ARID3 AT-rich interactive domain-containing protein 3 in Arabidopsis thaliana

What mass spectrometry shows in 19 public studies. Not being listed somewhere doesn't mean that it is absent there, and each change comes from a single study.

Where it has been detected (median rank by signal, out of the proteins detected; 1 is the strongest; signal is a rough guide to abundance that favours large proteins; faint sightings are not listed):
seedling; no. 2400 of 6100 (5 studies, 940 to 4300)
cell suspension culture; no. 2200 of 4800 (1 study)
leaf epidermis (Arabidopsis thaliana with Fusarium graminearum); no. 2500 of 3600 (1 study)
leaf; no. 2800 of 4300 (1 study)
root; no. 4100 of 7600 (3 studies, 2500 to 4500)
seed; no. 4400 of 7800 (1 study)

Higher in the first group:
nitrogen starvation vs control with nitrogen, in Arabidopsis thaliana Col-0 plants: 2.4-fold (n=4)

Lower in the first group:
72 h white light vs 0 h (etiolated), in whole seedlings of Arabidopsis thaliana Col-0 grown 3 days in the dark: 1.8-fold (n=3)
carbon starvation vs control with carbon, in atg7 knockout, in Arabidopsis thaliana plants: 2.2-fold (n=4)

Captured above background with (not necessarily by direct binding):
TRB1-GFP pull-down vs EDS1-GFP background control, in anti-GFP pull-downs from nuclei-enriched extracts of leaves of transgenic Arabidopsis thaliana plants: 9.3-fold (n=3)
TRB3-GFP pull-down vs EDS1-GFP background control, in anti-GFP pull-downs from nuclei-enriched extracts of leaves of transgenic Arabidopsis thaliana plants: 4.9-fold (n=3)
nuclear TurboID-YFP-NLS vs wild type, both with 50 µM biotin for 3 h, in streptavidin pull-downs from 5-day-old Arabidopsis thaliana seedlings: 43-fold (n=3)
GBPL3-TurboID-3HA pull-down vs wild-type control pull-down, in streptavidin pull-downs from biotin-treated 7-day-old Arabidopsis thaliana seedlings: quantified only in GBPL3 bait (n=2)
VRN1-FLAG line #37 IP vs IP in wild type without the transgene, in anti-FLAG immunoprecipitates from crosslinked nuclei of Arabidopsis thaliana seedlings: 8.7-fold (n=2)
histone H2B-TurboID pull-down vs nuclear TurboID-YFP control, in biotin-labelled streptavidin pull-downs from transgenic Arabidopsis thaliana seedlings expressing nuclear TurboID-YFP: 3.5-fold (n=3)

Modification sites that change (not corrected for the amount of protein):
S219 phosphorylation (Q940Y3): phosphate vs phosphate-starved, in Arabidopsis thaliana suspension cell cultures: 6.1-fold higher (n=4)